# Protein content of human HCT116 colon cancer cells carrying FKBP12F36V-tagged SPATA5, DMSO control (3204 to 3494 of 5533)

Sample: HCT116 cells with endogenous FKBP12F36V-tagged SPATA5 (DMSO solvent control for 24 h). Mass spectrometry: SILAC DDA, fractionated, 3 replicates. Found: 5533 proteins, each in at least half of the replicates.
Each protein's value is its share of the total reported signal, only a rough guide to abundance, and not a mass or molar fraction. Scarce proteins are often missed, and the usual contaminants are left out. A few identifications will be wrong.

| gene | name | share (ppm) |
| --- | --- | --- |
| POLD1 | DNA polymerase delta catalytic subunit | 17 |
| DPH5 | Diphthine methyl ester synthase | 17 |
| GNAS | Guanine nucleotide-binding protein G(s) subunit alpha isoforms XLas | 17 |
| MORF4L2 | Mortality factor 4-like protein 2 | 17 |
| EXOC1 | Exocyst complex component 1 | 17 |
| INPP1 | Inositol polyphosphate 1-phosphatase | 17 |
| POP7 | Ribonuclease P protein subunit p20 | 17 |
| RB1 | Retinoblastoma-associated protein | 17 |
| LRRC40 | Leucine-rich repeat-containing protein 40 | 17 |
| PHIP | PH-interacting protein | 17 |
| TAF9/TAF9B | Transcription initiation factor TFIID subunit 9 | 17 |
| MCRIP1 | Mapk-regulated corepressor-interacting protein 1 | 16 |
| NMRAL1 | NmrA-like family domain-containing protein 1 | 16 |
| HSD17B8 | (3R)-3-hydroxyacyl-CoA dehydrogenase | 16 |
| NDUFB5 | NADH dehydrogenase [ubiquinone] 1 beta subcomplex subunit 5, mitochondrial | 16 |
| MEX3D | RNA-binding protein MEX3D | 16 |
| MED4 | Mediator of RNA polymerase II transcription subunit 4 | 16 |
| MYO5C | Unconventional myosin-Vc | 16 |
| GINS4 | DNA replication complex GINS protein SLD5 | 16 |
| ZFAND5 | AN1-type zinc finger protein 5 | 16 |
| RBBP5 | Retinoblastoma-binding protein 5 | 16 |
| IER3IP1 | Immediate early response 3-interacting protein 1 | 16 |
| EXOSC9 | Exosome complex component RRP45 | 16 |
| UQCC1 | Ubiquinol-cytochrome c reductase complex assembly factor 1 | 16 |
| PLCG2 | 1-phosphatidylinositol 4,5-bisphosphate phosphodiesterase gamma-2 | 16 |
| FAM107B | Protein FAM107B | 16 |
| FKBP9 | Peptidyl-prolyl cis-trans isomerase FKBP9 | 16 |
| UBE2G1 | Ubiquitin-conjugating enzyme E2 G1 | 16 |
| ABI2 | Abl interactor 2 | 16 |
| RAD50 | DNA repair protein RAD50 | 16 |
| PRC1 | Protein regulator of cytokinesis 1 | 16 |
| NECAP2 | Adaptin ear-binding coat-associated protein 2 | 16 |
| KLK6 | Kallikrein-6 | 16 |
| EREG | Proepiregulin | 16 |
| NAGK | N-acetyl-D-glucosamine kinase | 16 |
| NOA1 | Nitric oxide-associated protein 1 | 16 |
| MFSD10 | Major facilitator superfamily domain-containing protein 10 | 16 |
| CNOT7 | CCR4-NOT transcription complex subunit 7 | 16 |
| NCEH1 | Neutral cholesterol ester hydrolase 1 | 16 |
| SFXN4 | Sideroflexin-4 | 16 |
| SCYL2 | SCY1-like protein 2 | 16 |
| ACADS | Short-chain specific acyl-CoA dehydrogenase, mitochondrial | 16 |
| ZC2HC1A | Zinc finger C2HC domain-containing protein 1A | 16 |
| GATB | Glutamyl-tRNA(Gln) amidotransferase subunit B, mitochondrial | 16 |
| PRKCD | Protein kinase C delta type | 16 |
| GDPD1 | Lysophospholipase D GDPD1 | 16 |
| NUDT1 | Oxidized purine nucleoside triphosphate hydrolase | 16 |
| SBNO1 | Protein strawberry notch homolog 1 | 16 |
| SMYD5 | Protein-lysine N-trimethyltransferase SMYD5 | 16 |
| SUGP1 | SURP and G-patch domain-containing protein 1 | 16 |
| RBM19 | Probable RNA-binding protein 19 | 16 |
| PPP1R18 | Phostensin | 16 |
| CARMIL1 | F-actin-uncapping protein LRRC16A | 16 |
| MTNAP1 | Mitochondrial nucleoid-associated protein 1 | 16 |
| MAP7D1 | MAP7 domain-containing protein 1 | 16 |
| RPS6KA3 | Ribosomal protein S6 kinase alpha-3 | 16 |
| MRPL2 | Large ribosomal subunit protein uL2m | 16 |
| ZNF598 | E3 ubiquitin-protein ligase ZNF598 | 16 |
| UBE2A | Ubiquitin-conjugating enzyme E2 A | 16 |
| CHUK | Inhibitor of nuclear factor kappa-B kinase subunit alpha | 16 |
| NHSL3 | NHS-like protein 3 | 16 |
| DNAJC19 | Mitochondrial import inner membrane translocase subunit TIM14 | 16 |
| TM9SF4 | Transmembrane 9 superfamily member 4 | 16 |
| SAR1B | Small COPII coat GTPase SAR1B | 16 |
| KIAA1143 | Uncharacterized protein KIAA1143 | 16 |
| ZNF830 | Zinc finger protein 830 | 16 |
| ZC3HC1 | Zinc finger C3HC-type protein 1 | 16 |
| IGF2R | Cation-independent mannose-6-phosphate receptor | 16 |
| TIMM23 | Mitochondrial import inner membrane translocase subunit Tim23 | 16 |
| TAF4 | Transcription initiation factor TFIID subunit 4 | 16 |
| BABAM2 | BRISC and BRCA1-A complex member 2 | 15 |
| VPS33B | Vacuolar protein sorting-associated protein 33B | 15 |
| ERRFI1 | ERBB receptor feedback inhibitor 1 | 15 |
| ENPP4 | Bis(5'-adenosyl)-triphosphatase ENPP4 | 15 |
| COX15 | Heme A synthase COX15 | 15 |
| GNPNAT1 | Glucosamine 6-phosphate N-acetyltransferase | 15 |
| DPH2 | 2-(3-amino-3-carboxypropyl)histidine synthase subunit 2 | 15 |
| ABLIM1 | Actin-binding LIM protein 1 | 15 |
| CDC40 | Pre-mRNA-processing factor 17 | 15 |
| MARCHF5 | E3 ubiquitin-protein ligase MARCHF5 | 15 |
| CERT1 | Ceramide transfer protein | 15 |
| POLR2D | DNA-directed RNA polymerase II subunit RPB4 | 15 |
| INTS3 | Integrator complex subunit 3 | 15 |
| PDZD8 | PDZ domain-containing protein 8 | 15 |
| UBIAD1 | UbiA prenyltransferase domain-containing protein 1 | 15 |
| RHOT2 | Mitochondrial Rho GTPase 2 | 15 |
| SPEN | Msx2-interacting protein | 15 |
| CTU1 | Cytoplasmic tRNA 2-thiolation protein 1 | 15 |
| PHC2 | Polyhomeotic-like protein 2 | 15 |
| INTS5 | Integrator complex subunit 5 | 15 |
| DNAH5 | Dynein axonemal heavy chain 5 | 15 |
| FBXL18 | F-box/LRR-repeat protein 18 | 15 |
| SRGAP2 | SLIT-ROBO Rho GTPase-activating protein 2 | 15 |
| ACAP2 | Arf-GAP with coiled-coil, ANK repeat and PH domain-containing protein 2 | 15 |
| MRPS18C | Small ribosomal subunit protein bS18m | 15 |
| ORC4 | Origin recognition complex subunit 4 | 15 |
| CMAS | N-acylneuraminate cytidylyltransferase | 15 |
| DDA1 | DET1- and DDB1-associated protein 1 | 15 |
| NOL9 | Polynucleotide 5'-hydroxyl-kinase NOL9 | 15 |
| SLC44A2 | Choline transporter-like protein 2 | 15 |
| NFYC | Nuclear transcription factor Y subunit gamma | 15 |
| HMOX1 | Heme oxygenase 1 | 15 |
| MBD2 | Methyl-CpG-binding domain protein 2 | 15 |
| COG3 | Conserved oligomeric Golgi complex subunit 3 | 15 |
| RRP36 | Ribosomal RNA processing protein 36 homolog | 15 |
| SMARCAD1 | SWI/SNF-related matrix-associated actin-dependent regulator of chromatin subfamily A containing DEAD/H box 1 | 15 |
| MRFAP1 | MORF4 family-associated protein 1 | 15 |
| MORC2 | ATPase MORC2 | 15 |
| ELMO3 | Engulfment and cell motility protein 3 | 15 |
| TRAF2 | TNF receptor-associated factor 2 | 15 |
| RPTOR | Regulatory-associated protein of mTOR | 15 |
| RPP38 | Ribonuclease P protein subunit p38 | 15 |
| CARMIL2 | Capping protein, Arp2/3 and myosin-I linker protein 2 | 15 |
| INTS12 | Integrator complex subunit 12 | 15 |
| DBR1 | Lariat debranching enzyme | 15 |
| EFNB1 | Ephrin-B1 | 15 |
| ZNF185 | Zinc finger protein 185 | 15 |
| KNOP1 | Lysine-rich nucleolar protein 1 | 15 |
| NUDT9 | ADP-ribose pyrophosphatase, mitochondrial | 15 |
| CMC2 | COX assembly mitochondrial protein 2 homolog | 15 |
| GFM2 | Ribosome-releasing factor 2, mitochondrial | 15 |
| MSTO1 | Protein misato homolog 1 | 15 |
| PSMG2 | Proteasome assembly chaperone 2 | 15 |
| PHF3 | PHD finger protein 3 | 15 |
| CDC16 | Cell division cycle protein 16 homolog | 15 |
| GINS3 | DNA replication complex GINS protein PSF3 | 15 |
| CREB1 | Cyclic AMP-responsive element-binding protein 1 | 15 |
| PURB | Transcriptional regulator protein Pur-beta | 15 |
| FSD1 | Fibronectin type III and SPRY domain-containing protein 1 | 15 |
| TRIM32 | E3 ubiquitin-protein ligase TRIM32 | 15 |
| ARAP1 | Arf-GAP with Rho-GAP domain, ANK repeat and PH domain-containing protein 1 | 15 |
| RNGTT | mRNA-capping enzyme | 15 |
| PDF | Peptide deformylase, mitochondrial | 15 |
| GOSR1 | Golgi SNAP receptor complex member 1 | 15 |
| PARS2 | Probable proline--tRNA ligase, mitochondrial | 15 |
| BRCC3 | Lys-63-specific deubiquitinase BRCC36 | 15 |
| MRPS15 | Small ribosomal subunit protein uS15m | 15 |
| PEF1 | Peflin | 15 |
| MED1 | Mediator of RNA polymerase II transcription subunit 1 | 15 |
| ETFDH | Electron transfer flavoprotein-ubiquinone oxidoreductase, mitochondrial | 15 |
| HEXA | Beta-hexosaminidase subunit alpha | 15 |
| EXOSC2 | Exosome complex component RRP4 | 15 |
| UBE4B | Ubiquitin conjugation factor E4 B | 15 |
| GTPBP3 | 5-taurinomethyluridine-[tRNA] synthase subunit GTPB3, mitochondrial | 15 |
| PIGS | GPI-anchor transamidase component PIGS | 14 |
| SLC35B2 | Adenosine 3'-phospho 5'-phosphosulfate transporter 1 | 14 |
| ARL8B | ADP-ribosylation factor-like protein 8B | 14 |
| MEAK7 | MTOR-associated protein MEAK7 | 14 |
| METTL15 | 12S rRNA N(4)-cytidine methyltransferase METTL15 | 14 |
| CPSF4 | Cleavage and polyadenylation specificity factor subunit 4 | 14 |
| RTF2 | Replication termination factor 2 | 14 |
| TMEM245 | Transmembrane protein 245 | 14 |
| PLOD3 | Multifunctional procollagen lysine hydroxylase and glycosyltransferase LH3 | 14 |
| FAR1 | Fatty acyl-CoA reductase 1 | 14 |
| AARS2 | Alanine--tRNA ligase, mitochondrial | 14 |
| ERBIN | Erbin | 14 |
| TUBGCP2 | Gamma-tubulin complex component 2 | 14 |
| LAMTOR3 | Ragulator complex protein LAMTOR3 | 14 |
| RRAS2 | Ras-related protein R-Ras2 | 14 |
| GOLM2 | Protein GOLM2 | 14 |
| CBR3 | Carbonyl reductase [NADPH] 3 | 14 |
| SLC35E1 | Solute carrier family 35 member E1 | 14 |
| OSBPL9 | Oxysterol-binding protein-related protein 9 | 14 |
| UNG | Uracil-DNA glycosylase | 14 |
| DUS2 | tRNA-dihydrouridine(20) synthase [NAD(P)+]-like | 14 |
| KIF11 | Kinesin-like protein KIF11 | 14 |
| FAM184B | Protein FAM184B | 14 |
| JUND | Transcription factor JunD | 14 |
| MECP2 | Methyl-CpG-binding protein 2 | 14 |
| NT5C3A | Cytosolic 5'-nucleotidase 3A | 14 |
| TM9SF3 | Transmembrane 9 superfamily member 3 | 14 |
| VTI1B | Vesicle transport through interaction with t-SNAREs homolog 1B | 14 |
| ABCC4 | ATP-binding cassette sub-family C member 4 | 14 |
| REEP4 | Receptor expression-enhancing protein 4 | 14 |
| BICD2 | Protein bicaudal D homolog 2 | 14 |
| TACC3 | Transforming acidic coiled-coil-containing protein 3 | 14 |
| BCAP29 | B-cell receptor-associated protein 29 | 14 |
| LYPLAL1 | Lysophospholipase-like protein 1 | 14 |
| WAC | WW domain-containing adapter protein with coiled-coil | 14 |
| TXN2 | Thioredoxin, mitochondrial | 14 |
| NIT1 | Deaminated glutathione amidase | 14 |
| TMED5 | Transmembrane emp24 domain-containing protein 5 | 14 |
| SLC25A4 | ADP/ATP translocase 1 | 14 |
| TAF10 | Transcription initiation factor TFIID subunit 10 | 14 |
| WBP4 | WW domain-binding protein 4 | 14 |
| POLR3A | DNA-directed RNA polymerase III subunit RPC1 | 14 |
| FADD | FAS-associated death domain protein | 14 |
| BAZ2A | Bromodomain adjacent to zinc finger domain protein 2A | 14 |
| GID8 | Glucose-induced degradation protein 8 homolog | 14 |
| NPC1 | NPC intracellular cholesterol transporter 1 | 14 |
| EHMT1 | Histone-lysine N-methyltransferase EHMT1 | 14 |
| HSDL1 | Inactive hydroxysteroid dehydrogenase-like protein 1 | 14 |
| MED15 | Mediator of RNA polymerase II transcription subunit 15 | 14 |
| LAMC1 | Laminin subunit gamma-1 | 14 |
| EBP | 3-beta-hydroxysteroid-Delta(8),Delta(7)-isomerase | 14 |
| THOC1 | THO complex subunit 1 | 14 |
| ERGIC2 | Endoplasmic reticulum-Golgi intermediate compartment protein 2 | 14 |
| TACC2 | Transforming acidic coiled-coil-containing protein 2 | 14 |
| FRA10AC1 | Protein FRA10AC1 | 14 |
| PLBD2 | Putative phospholipase B-like 2 | 14 |
| COQ8B | Atypical kinase COQ8B, mitochondrial | 14 |
| MAN2A1 | Alpha-mannosidase 2 | 14 |
| LRCH3 | DISP complex protein LRCH3 | 14 |
| GATD1 | Glutamine amidotransferase-like class 1 domain-containing protein 1 | 14 |
| PTGES | Prostaglandin E synthase | 14 |
| GPALPP1 | GPALPP motifs-containing protein 1 | 14 |
| PHF23 | PHD finger protein 23 | 14 |
| BPHL | Serine hydrolase BPHL | 14 |
| NUDT4 | Diphosphoinositol polyphosphate phosphohydrolase 2 | 14 |
| ATP6V1D | V-type proton ATPase subunit D | 14 |
| EXOC3 | Exocyst complex component 3 | 14 |
| RPS6KB1 | Ribosomal protein S6 kinase beta-1 | 14 |
| SRC | Proto-oncogene tyrosine-protein kinase Src | 14 |
| SNRPD1 | Small nuclear ribonucleoprotein Sm D1 | 14 |
| NFATC2IP | NFATC2-interacting protein | 14 |
| PTP4A2 | Protein tyrosine phosphatase type IVA 2 | 14 |
| TMEM41B | Transmembrane protein 41B | 14 |
| WDFY1 | WD repeat and FYVE domain-containing protein 1 | 14 |
| ERF | ETS domain-containing transcription factor ERF | 14 |
| NFKB1 | Nuclear factor NF-kappa-B p105 subunit | 14 |
| PPIC | Peptidyl-prolyl cis-trans isomerase C | 14 |
| RAB31 | Ras-related protein Rab-31 | 13 |
| STX8 | Syntaxin-8 | 13 |
| GTF2H2/GTF2H2C | General transcription factor IIH subunit 2 | 13 |
| HEATR3 | HEAT repeat-containing protein 3 | 13 |
| NKAP | NF-kappa-B-activating protein | 13 |
| CCDC22 | Coiled-coil domain-containing protein 22 | 13 |
| GLOD4 | Glyoxalase domain-containing protein 4 | 13 |
| GAN | Gigaxonin | 13 |
| TAF6 | Transcription initiation factor TFIID subunit 6 | 13 |
| ARMC10 | Armadillo repeat-containing protein 10 | 13 |
| IBA57 | Iron-sulfur cluster assembly factor IBA57, mitochondrial | 13 |
| PRKD2 | Serine/threonine-protein kinase D2 | 13 |
| UBR7 | Putative E3 ubiquitin-protein ligase UBR7 | 13 |
| MORC3 | MORC family CW-type zinc finger protein 3 | 13 |
| RNF25 | E3 ubiquitin-protein ligase RNF25 | 13 |
| LCMT1 | Leucine carboxyl methyltransferase 1 | 13 |
| ANKFY1 | Rabankyrin-5 | 13 |
| TEX264 | Testis-expressed protein 264 | 13 |
| GNAI3 | Guanine nucleotide-binding protein G(i) subunit alpha-3 | 13 |
| VPS45 | Vacuolar protein sorting-associated protein 45 | 13 |
| AGTRAP | Type-1 angiotensin II receptor-associated protein | 13 |
| NCS1 | Neuronal calcium sensor 1 | 13 |
| DMAC2 | Distal membrane-arm assembly complex protein 2 | 13 |
| CASC3 | Protein CASC3 | 13 |
| PITHD1 | PITH domain-containing protein 1 | 13 |
| MTERF3 | Transcription termination factor 3, mitochondrial | 13 |
| DNAJC17 | DnaJ homolog subfamily C member 17 | 13 |
| ETNK1 | Ethanolamine kinase 1 | 13 |
| SNIP1 | Smad nuclear-interacting protein 1 | 13 |
| SNX8 | Sorting nexin-8 | 13 |
| ARHGEF10 | Rho guanine nucleotide exchange factor 10 | 13 |
| MRPL42 | Large ribosomal subunit protein mL42 | 13 |
| GRK2 | Beta-adrenergic receptor kinase 1 | 13 |
| EXOC4 | Exocyst complex component 4 | 13 |
| ENDOG | Endonuclease G, mitochondrial | 13 |
| CHD5 | Chromodomain-helicase-DNA-binding protein 5 | 13 |
| XRCC4 | DNA repair protein XRCC4 | 13 |
| MIEN1 | Migration and invasion enhancer 1 | 13 |
| MRGBP | MRG/MORF4L-binding protein | 13 |
| HDDC3 | Guanosine-3',5'-bis(diphosphate) 3'-pyrophosphohydrolase MESH1 | 13 |
| FAM91A1 | Protein FAM91A1 | 13 |
| COQ6 | Ubiquinone biosynthesis monooxygenase COQ6, mitochondrial | 13 |
| BOD1L1 | Biorientation of chromosomes in cell division protein 1-like 1 | 13 |
| XPO4 | Exportin-4 | 13 |
| EXD2 | Exonuclease 3'-5' domain-containing protein 2 | 13 |
| HAUS6 | HAUS augmin-like complex subunit 6 | 13 |
| RAB5A | Ras-related protein Rab-5A | 13 |
| TBC1D24 | TBC1 domain family member 24 | 13 |
| YJU2 | Splicing factor YJU2 | 13 |
| MED8 | Mediator of RNA polymerase II transcription subunit 8 | 13 |
| TSEN2 | tRNA-splicing endonuclease subunit Sen2 | 13 |
| EIPR1 | EARP and GARP complex-interacting protein 1 | 13 |
| DPH1 | 2-(3-amino-3-carboxypropyl)histidine synthase subunit 1 | 13 |
| RABL3 | Rab-like protein 3 | 13 |
| MTX3 | Metaxin-3 | 13 |
| KIAA2013 | Uncharacterized protein KIAA2013 | 13 |
| MSX2 | Homeobox protein MSX-2 | 13 |
| MAP4K4 | Mitogen-activated protein kinase kinase kinase kinase 4 | 13 |
| DPM3 | Dolichol-phosphate mannosyltransferase subunit 3 | 13 |
| TMED1 | Transmembrane emp24 domain-containing protein 1 | 13 |
| KIF3A | Kinesin-like protein KIF3A | 13 |
| CDKAL1 | Threonylcarbamoyladenosine tRNA methylthiotransferase | 13 |
| KITLG | Kit ligand | 13 |
| UBE2Q1 | Ubiquitin-conjugating enzyme E2 Q1 | 13 |
| TSEN34 | tRNA-splicing endonuclease subunit Sen34 | 13 |
| PRAF2 | PRA1 family protein 2 | 13 |
| SAMD1 | Sterile alpha motif domain-containing protein 1 | 13 |
| ARIH2 | E3 ubiquitin-protein ligase ARIH2 | 13 |
| MARS2 | Methionine--tRNA ligase, mitochondrial | 13 |
| MTARC1 | Mitochondrial amidoxime-reducing component 1 | 13 |